Soluble liver proteome in severe alcohol-related hepatitis compared with healthy human liver (rows 1–347 of 1041)

RIPA-soluble liver proteins were compared between two groups. One is explants from patients with severe alcohol-related hepatitis who failed steroids and received early transplantation. The other is non-tumour liver from resections for colorectal metastases, used as healthy tissue. Alcohol-related hepatitis combines hepatocyte injury, neutrophil-rich inflammation, ductular reaction and fibrosis.

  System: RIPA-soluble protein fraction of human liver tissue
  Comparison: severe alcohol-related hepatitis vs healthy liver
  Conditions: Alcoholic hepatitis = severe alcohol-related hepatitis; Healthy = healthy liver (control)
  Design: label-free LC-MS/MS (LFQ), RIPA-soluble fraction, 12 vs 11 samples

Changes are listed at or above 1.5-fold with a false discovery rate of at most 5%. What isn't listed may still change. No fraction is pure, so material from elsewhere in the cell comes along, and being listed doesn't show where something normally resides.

Of 2471 proteins tested, 529 were higher and 512 lower in “Alcoholic hepatitis” than in “Healthy”.

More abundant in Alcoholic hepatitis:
AKR1B10: 170×, 12/12 agree, q=4e-08; SQSTM1: 37×, 12/12 agree, q=8e-07; LAMB1: 36×, 12/12 agree, q=2e-06; F13A1: 33×, 12/12 agree, q=2e-06; CAPG: 28×, 12/12 agree, q=4e-08; COL4A1: 27×, 12/12 agree, q=2e-08; COL4A2: 22×, 12/12 agree, q=6e-07; MYH10: 18×, 12/12 agree, q=2e-08; EFEMP1: 18×, 12/12 agree, q=0.0001; IFI30: 17×, 12/12 agree, q=2e-07; MVP: 17×, 12/12 agree, q=2e-08; HKDC1: 16×, 12/12 agree, q=4e-08; LAMC1: 15×, 12/12 agree, q=5e-06; COL12A1: 14×, 12/12 agree, q=2e-05; GPNMB: 13×, 12/12 agree, q=1e-05; ITGAV: 13×, 12/12 agree, q=1e-08; ASPN: 13×, 12/12 agree, q=8e-07; ASAH1: 12×, 12/12 agree, q=2e-08; RETN: 12×, 10/10 agree, q=0.0009; FBLN5: 11×, 12/12 agree, q=0.0002; IFITM1/IFITM2/IFITM3: 11×, 12/12 agree, q=6e-07; LAMA2: 11×, 12/12 agree, q=0.0001; EMILIN1: 11×, 12/12 agree, q=7e-08; ANXA3: 10×, 11/12 agree, q=0.0006.
THBS1: 9.7×, 12/12 agree, q=3e-05; MYOF: 9.6×, 12/12 agree, q=2e-05; DPYSL3: 9.4×, 12/12 agree, q=1e-06; KRT7: 9.4×, 12/12 agree, q=5e-08; AEBP1: 9.3×, 12/12 agree, q=0.0001; FBLN1: 9.2×, 12/12 agree, q=2e-05; AGRN: 9.2×, 12/12 agree, q=6e-07; NID1: 9.1×, 12/12 agree, q=4e-07; PLD3: 9.1×, 12/12 agree, q=3e-06; VCAN: 8.7×, 12/12 agree, q=0.0001; SUSD2: 8.6×, 12/12 agree, q=1e-05; TAGLN: 8.6×, 12/12 agree, q=8e-05; VWF: 8.3×, 12/12 agree, q=0.0005; KRT19: 8.3×, 12/12 agree, q=6e-07; FBLN2: 8.2×, 12/12 agree, q=8e-05; COL1A2: 8.2×, 12/12 agree, q=0.0001; FABP5: 8.1×, 12/12 agree, q=3e-07; TMSB10: 8×, 12/12 agree, q=2e-06; COL3A1: 8×, 12/12 agree, q=0.0003; NID2: 7.9×, 12/12 agree, q=3e-06; IGFBP7: 7.9×, 12/12 agree, q=0.0003; TNC: 7.9×, 12/12 agree, q=1e-05; S100A6: 7.8×, 12/12 agree, q=4e-05; S100A11: 7.4×, 12/12 agree, q=8e-09.
C7: 7.4×, 12/12 agree, q=1e-05; PALLD: 7×, 12/12 agree, q=6e-05; CBX1: 7×, 10/11 agree, q=0.01; HSPB6: 6.9×, 12/12 agree, q=0.0001; BPI: 6.6×, 10/11 agree, q=0.01; COL1A1: 6.6×, 12/12 agree, q=9e-05; FBN1: 6.6×, 12/12 agree, q=6e-05; MYH9: 6.5×, 12/12 agree, q=4e-07; TNXB: 6.4×, 12/12 agree, q=1e-07; FLNA: 6.4×, 12/12 agree, q=5e-08; COL6A2: 6.3×, 12/12 agree, q=2e-05; PRELP: 6.3×, 12/12 agree, q=0.0001; CFD: 6.3×, 11/11 agree, q=8e-05; LAMA5: 6.2×, 12/12 agree, q=5e-05; ANXA2/ANXA2P2: 6×, 12/12 agree, q=2e-08; PTTG1IP: 6×, 12/12 agree, q=0.003; MYH11: 6×, 12/12 agree, q=2e-06; NCEH1: 6×, 12/12 agree, q=9e-06; PLBD2: 5.9×, 12/12 agree, q=0.001; MYH14: 5.8×, 12/12 agree, q=4e-06; PXDN: 5.6×, 10/11 agree, q=0.001; KCTD12: 5.6×, 12/12 agree, q=1e-06; CTSC: 5.5×, 12/12 agree, q=6e-08; CSRP2: 5.5×, 12/12 agree, q=7e-06.
P2RX4: 5.5×, 11/12 agree, q=4e-05; CTSS: 5.4×, 12/12 agree, q=8e-08; CTSA: 5.4×, 12/12 agree, q=3e-08; ITGB2: 5.4×, 12/12 agree, q=2e-06; PECAM1: 5.4×, 12/12 agree, q=2e-07; COL14A1: 5.4×, 12/12 agree, q=9e-05; HEXB: 5.3×, 12/12 agree, q=3e-06; THBS2: 5.3×, 11/12 agree, q=0.001; S100A10: 5.3×, 12/12 agree, q=2e-05; PROCR: 5.3×, 12/12 agree, q=0.01; LTBP4: 5.2×, 12/12 agree, q=0.0003; FHL2: 5.1×, 12/12 agree, q=0.0009; AKR1B1: 5.1×, 12/12 agree, q=9e-09; LCN2: 5×, 10/10 agree, q=0.002; VIM: 5×, 12/12 agree, q=1e-07; HK1: 5×, 12/12 agree, q=4e-08; TGFBI: 5×, 12/12 agree, q=5e-07; COL6A1: 4.9×, 12/12 agree, q=3e-05; LXN: 4.9×, 12/12 agree, q=0.0005; CD63: 4.8×, 12/12 agree, q=4e-07; HSPG2: 4.8×, 12/12 agree, q=4e-09; DCN: 4.8×, 12/12 agree, q=0.0003; LGALS3: 4.6×, 12/12 agree, q=3e-07; GRN: 4.6×, 12/12 agree, q=3e-08.
GNS: 4.6×, 11/11 agree, q=2e-06; G6PD: 4.5×, 12/12 agree, q=4e-06; NPC2: 4.5×, 12/12 agree, q=3e-08; PSAP: 4.5×, 12/12 agree, q=9e-09; COL6A3: 4.4×, 12/12 agree, q=2e-05; TPM4: 4.4×, 12/12 agree, q=1e-08; DES: 4.4×, 12/12 agree, q=4e-07; TPSB2/TPSAB1: 4.3×, 8/9 agree, q=0.02; S100A8: 4.3×, 10/12 agree, q=0.008; ANXA1: 4.3×, 12/12 agree, q=2e-06; CAPN2: 4.3×, 12/12 agree, q=1e-08; ACSL4: 4.3×, 12/12 agree, q=0.002; C1QC: 4.2×, 12/12 agree, q=2e-05; PTPRC: 4.1×, 12/12 agree, q=3e-05; GSN: 4.1×, 12/12 agree, q=7e-06; SOD3: 4×, 12/12 agree, q=0.0003; ITGB5: 4×, 12/12 agree, q=0.0009; TPM1: 4×, 12/12 agree, q=3e-07; CTSD: 4×, 12/12 agree, q=6e-06; PKM: 4×, 12/12 agree, q=2e-08; TPM2: 3.8×, 12/12 agree, q=2e-06; DPYSL2: 3.8×, 12/12 agree, q=2e-09; LUM: 3.8×, 12/12 agree, q=8e-05; ITGA2: 3.8×, 12/12 agree, q=0.002.
GSTP1: 3.7×, 12/12 agree, q=8e-07; CD59: 3.7×, 12/12 agree, q=5e-06; SERPINB9: 3.7×, 12/12 agree, q=6e-07; FTH1: 3.7×, 12/12 agree, q=0.02; CORO1A: 3.7×, 12/12 agree, q=6e-07; ICAM1: 3.6×, 12/12 agree, q=3e-07; TCEAL3/TCEAL5: 3.6×, 11/11 agree, q=0.0007; C1QB: 3.6×, 12/12 agree, q=0.0001; TES: 3.5×, 12/12 agree, q=3e-05; IQGAP1: 3.5×, 12/12 agree, q=9e-08; LAMB2: 3.4×, 12/12 agree, q=0.0001; ENG: 3.4×, 12/12 agree, q=3e-05; FABP4: 3.4×, 12/12 agree, q=0.02; MARCKS: 3.4×, 12/12 agree, q=1e-05; ANXA5: 3.3×, 12/12 agree, q=4e-08; SH3BGRL3: 3.3×, 12/12 agree, q=4e-08; PLBD1: 3.3×, 10/10 agree, q=0.01; STX7: 3.3×, 12/12 agree, q=3e-06; FLNC: 3.3×, 12/12 agree, q=1e-06; GGT5: 3.3×, 12/12 agree, q=4e-08; SERPINF1: 3.2×, 12/12 agree, q=7e-05; IGF2R: 3.2×, 12/12 agree, q=5e-07; C1QA: 3.2×, 11/11 agree, q=0.0002; BLVRA: 3.2×, 11/11 agree, q=0.0008.
TAX1BP3: 3.2×, 10/10 agree, q=0.004; S100A9: 3.2×, 10/12 agree, q=0.03; COL18A1: 3.2×, 12/12 agree, q=1e-08; DNASE2: 3.2×, 11/11 agree, q=9e-05; SOD2: 3.1×, 12/12 agree, q=9e-07; SIAE: 3.1×, 11/12 agree, q=0.0001; TPM3: 3.1×, 12/12 agree, q=4e-08; FN1: 3.1×, 12/12 agree, q=3e-05; S100A4: 3.1×, 11/11 agree, q=0.005; GLIPR2: 3.1×, 12/12 agree, q=6e-05; LCP1: 3×, 12/12 agree, q=5e-07; LIMS1: 3×, 12/12 agree, q=2e-07; HNRNPUL2: 3×, 12/12 agree, q=4e-06; HLA-DRB1: 3×, 12/12 agree, q=2e-06; LIPA: 3×, 10/11 agree, q=0.003; HLA-DRA: 3×, 12/12 agree, q=9e-06; PLEC: 3×, 12/12 agree, q=2e-06; DEFA1: 3×, 10/12 agree, q=0.02; DEFA3: 3×, 10/12 agree, q=0.02; BGN: 3×, 12/12 agree, q=0.003; MRC2: 3×, 11/12 agree, q=0.004; MYL6: 3×, 12/12 agree, q=5e-06; SEPTIN8: 3×, 12/12 agree, q=3e-06; ANXA11: 3×, 12/12 agree, q=4e-07.
ISYNA1: 2.9×, 12/12 agree, q=0.01.

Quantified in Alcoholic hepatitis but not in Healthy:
SCPEP1: 10/12 replicates; FBLIM1: 12/12 replicates; TACSTD2: 10/12 replicates; ITGAX: 11/12 replicates; PML: 11/12 replicates; PLA2G15: 10/12 replicates; GOLM1: 10/12 replicates.

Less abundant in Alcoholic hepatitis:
CYP1A2: 78×, 6/6 agree, q=5e-07; GSTM1: 44×, 4/4 agree, q=0.0004; ADH4: 32×, 12/12 agree, q=5e-10; SLC2A2: 32×, 11/11 agree, q=2e-08; UPB1: 31×, 12/12 agree, q=3e-07; HSD17B13: 29×, 10/10 agree, q=3e-05; GNMT: 27×, 10/10 agree, q=1e-08; GSTA2: 27×, 12/12 agree, q=9e-08; CYP3A4: 23×, 10/10 agree, q=1e-05; GSTA1: 23×, 12/12 agree, q=2e-07; AKR1D1: 21×, 12/12 agree, q=8e-08; RDH16: 17×, 10/10 agree, q=4e-08; APOA1: 17×, 12/12 agree, q=3e-06; TKFC: 17×, 12/12 agree, q=2e-06; ADH6: 16×, 12/12 agree, q=1e-09; FMO5: 16×, 12/12 agree, q=8e-06; HSD17B6: 15×, 11/11 agree, q=6e-07; CYP4A11: 14×, 11/11 agree, q=7e-07; APOA2: 14×, 9/9 agree, q=5e-05; CYP3A7: 13×, 7/8 agree, q=0.0001; ADH1A: 12×, 12/12 agree, q=2e-09; CYP2C8: 12×, 12/12 agree, q=1e-05; CYP2C9: 11×, 12/12 agree, q=9e-06; KHK: 11×, 10/10 agree, q=2e-05; ADH1B: 10×, 12/12 agree, q=3e-09; ADH1C: 10×, 12/12 agree, q=5e-09.
GSTZ1: 10×, 11/11 agree, q=3e-09; FTCD: 9.8×, 12/12 agree, q=3e-08; ALDH1L1: 9.6×, 12/12 agree, q=8e-07; SULT1A1/SULT1A2: 9.5×, 12/12 agree, q=6e-07; CMBL: 9.4×, 12/12 agree, q=1e-08; GLYAT: 9×, 12/12 agree, q=6e-08; SORD: 8.8×, 12/12 agree, q=2e-09; ACSL5: 8.6×, 12/12 agree, q=8e-06; ALDH8A1: 8.4×, 12/12 agree, q=3e-06; GALK1: 8.1×, 12/12 agree, q=3e-06; GSTM5: 8.1×, 4/4 agree, q=0.0006; HMGCS2: 7.6×, 12/12 agree, q=6e-08; SULT2A1: 7.6×, 12/12 agree, q=1e-05; UROC1: 7.5×, 11/11 agree, q=2e-06; PKLR: 7.4×, 12/12 agree, q=2e-08; CYP2C18: 7.3×, 11/11 agree, q=3e-05; AGXT2: 7.2×, 12/12 agree, q=2e-06; ACACB: 7×, 9/9 agree, q=0.0006; HMGCS1: 6.7×, 12/12 agree, q=1e-06; HAAO: 6.7×, 12/12 agree, q=1e-09; GLDC: 6.5×, 12/12 agree, q=3e-05; BBOX1: 6.5×, 3/3 agree, q=0.0006; DCXR: 6.5×, 12/12 agree, q=2e-09; BHMT: 6.5×, 12/12 agree, q=2e-07; PACSIN3: 6.4×, 12/12 agree, q=2e-09; SLC25A10: 6.3×, 8/8 agree, q=6e-06.
FMO3: 6.2×, 12/12 agree, q=2e-07; EBP: 6.2×, 9/10 agree, q=9e-05; CYP2A6/CYP2A7/CYP2A13: 6.1×, 12/12 agree, q=0.0002; DPYS: 6.1×, 12/12 agree, q=1e-06; ASPDH: 6.1×, 12/12 agree, q=2e-07; PHGDH: 6.1×, 12/12 agree, q=6e-08; UGT2B7: 6×, 12/12 agree, q=5e-06; TTC36: 6×, 11/11 agree, q=1e-07; GPD1: 6×, 12/12 agree, q=1e-08; CYP2E1: 6×, 12/12 agree, q=1e-06; CYP2C19: 5.9×, 11/11 agree, q=4e-05; PSAT1: 5.9×, 12/12 agree, q=8e-08; HOGA1: 5.9×, 10/10 agree, q=4e-08; CES1: 5.9×, 12/12 agree, q=4e-09; HBG2: 5.8×, 11/12 agree, q=0.001; DHRS1: 5.8×, 12/12 agree, q=1e-06; DHCR24: 5.7×, 10/10 agree, q=3e-07; HBE1: 5.5×, 11/12 agree, q=0.001; ACADSB: 5.4×, 12/12 agree, q=9e-08; UGT2B10/UGT2B28: 5.4×, 12/12 agree, q=1e-06; SLC27A5: 5.4×, 12/12 agree, q=5e-06; RGN: 5.3×, 12/12 agree, q=6e-06; HPX: 5.3×, 12/12 agree, q=1e-05; SLC25A20: 5.2×, 12/12 agree, q=8e-07; ACAT2: 5.2×, 11/11 agree, q=2e-06; SLC4A1: 5.1×, 11/12 agree, q=0.001.
MMAB: 5.1×, 7/7 agree, q=4e-05; ALAD: 5.1×, 12/12 agree, q=2e-09; PON3: 5.1×, 12/12 agree, q=2e-07; CYP4F12: 5×, 10/10 agree, q=3e-05; SHMT1: 4.9×, 12/12 agree, q=7e-07; PON1: 4.7×, 12/12 agree, q=8e-06; PBLD: 4.7×, 12/12 agree, q=2e-06; GATD3: 4.7×, 12/12 agree, q=4e-06; AGL: 4.6×, 12/12 agree, q=1e-08; SEC14L2: 4.6×, 12/12 agree, q=4e-08; HBD: 4.6×, 12/12 agree, q=0.0006; MTHFD1: 4.5×, 12/12 agree, q=8e-08; ACSM1: 4.5×, 7/7 agree, q=0.007; HBB: 4.5×, 12/12 agree, q=0.0004; FABP1: 4.3×, 12/12 agree, q=2e-07; APOC3: 4.3×, 10/10 agree, q=2e-05; ALDH2: 4.3×, 12/12 agree, q=1e-08; ALDH7A1: 4.3×, 12/12 agree, q=1e-08; CYP4F2: 4.3×, 12/12 agree, q=3e-05; HPGD: 4.2×, 8/8 agree, q=2e-06; ACOX2: 4.2×, 12/12 agree, q=3e-07; CYP4F3: 4.1×, 12/12 agree, q=2e-05; CYP2D6/CYP2D7: 4.1×, 10/10 agree, q=5e-05; PCK2: 4.1×, 12/12 agree, q=3e-05; DMGDH: 4.1×, 12/12 agree, q=1e-06; ACSM2A: 4.1×, 12/12 agree, q=3e-06.
BHMT2: 4.1×, 12/12 agree, q=1e-06; GCDH: 4×, 12/12 agree, q=2e-05; ECHDC2: 4×, 12/12 agree, q=6e-07; ADHFE1: 4×, 10/10 agree, q=2e-07; ACSS2: 3.9×, 7/7 agree, q=0.002; XDH: 3.9×, 12/12 agree, q=1e-06; HRG: 3.9×, 10/11 agree, q=0.0003; GCLC: 3.9×, 11/11 agree, q=2e-05; UGT2B4: 3.9×, 12/12 agree, q=6e-06; TTR: 3.9×, 10/10 agree, q=0.0007; AMT: 3.8×, 12/12 agree, q=3e-05; GLUD2: 3.8×, 12/12 agree, q=1e-09; KLKB1: 3.8×, 6/6 agree, q=0.0004; SAT2: 3.8×, 10/10 agree, q=4e-06; GRHPR: 3.8×, 12/12 agree, q=3e-09; GLUD1: 3.8×, 12/12 agree, q=2e-09; FAM162A: 3.7×, 8/8 agree, q=8e-06; ACSM2B: 3.7×, 12/12 agree, q=4e-06; GSTT1: 3.7×, 7/7 agree, q=0.0003; SARDH: 3.7×, 12/12 agree, q=0.008; AHSG: 3.7×, 11/12 agree, q=0.0009; ACAA1: 3.7×, 12/12 agree, q=8e-08; AKR1C4: 3.7×, 12/12 agree, q=7e-08; DDT/DDTL: 3.6×, 12/12 agree, q=2e-05; UGT2A3: 3.5×, 10/10 agree, q=0.01; EPHX2: 3.5×, 12/12 agree, q=1e-05.
EPB41: 3.5×, 5/5 agree, q=0.04; BDH1: 3.5×, 12/12 agree, q=4e-05; SELENBP1: 3.4×, 12/12 agree, q=3e-08; ATRN: 3.4×, 8/8 agree, q=0.02; CA2: 3.4×, 12/12 agree, q=6e-07; PGM1: 3.4×, 12/12 agree, q=5e-09; ACSL1: 3.3×, 12/12 agree, q=1e-06; ABAT: 3.3×, 12/12 agree, q=1e-05; UGT2B17: 3.3×, 12/12 agree, q=0.001; HBA1: 3.3×, 11/12 agree, q=0.002; GALT: 3.3×, 12/12 agree, q=1e-06; QDPR: 3.3×, 12/12 agree, q=1e-09; ACOT13: 3.3×, 12/12 agree, q=3e-07; DAO: 3.3×, 12/12 agree, q=2e-06; SLC25A13: 3.3×, 12/12 agree, q=2e-08; UGT2B15: 3.3×, 12/12 agree, q=0.0002; ACSM5: 3.3×, 9/9 agree, q=0.01; FAH: 3.3×, 12/12 agree, q=7e-08; SFXN2: 3.2×, 7/7 agree, q=0.006; HMGN2: 3.2×, 10/12 agree, q=0.007; FDPS: 3.2×, 12/12 agree, q=1e-05; ALDOB: 3.2×, 12/12 agree, q=1e-06; EPHX1: 3.2×, 12/12 agree, q=7e-07; QPRT: 3.2×, 12/12 agree, q=1e-06; NDRG2: 3.2×, 12/12 agree, q=3e-05; SPTA1: 3.2×, 11/12 agree, q=0.02.
LSS: 3.2×, 12/12 agree, q=1e-06; CAT: 3.2×, 12/12 agree, q=2e-08; PHYH: 3.1×, 12/12 agree, q=1e-05; AK4: 3.1×, 7/8 agree, q=0.0008; PEBP1: 3.1×, 12/12 agree, q=4e-08; SLC27A2: 3.1×, 12/12 agree, q=3e-05; TBCA: 3.1×, 8/9 agree, q=0.0009; GALE: 3.1×, 12/12 agree, q=4e-07; RDH11: 3.1×, 12/12 agree, q=0.0005; TM7SF2: 3.1×, 8/8 agree, q=5e-06; AKR7A3: 3.1×, 12/12 agree, q=6e-05; BCO2: 3.1×, 5/5 agree, q=0.01; F2: 3.1×, 12/12 agree, q=0.0005; RIDA: 3.1×, 12/12 agree, q=9e-08.

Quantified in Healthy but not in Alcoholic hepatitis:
LPA: 9/11 replicates.

Basement-membrane and matrix proteins (COL4A1/2, LAMB1, LAMC1, LAMA2, COL12A1) rise, as do the ductular marker KRT7 and macrophage-associated GPNMB, CAPG and IFI30. Cytochrome P450s, alcohol dehydrogenases and glutathione S-transferases fall, consistent with loss of functional hepatocyte mass. SQSTM1 (p62) is a component of the Mallory-Denk inclusions typical of this disease, and control tissue came from resections rather than transplant explants.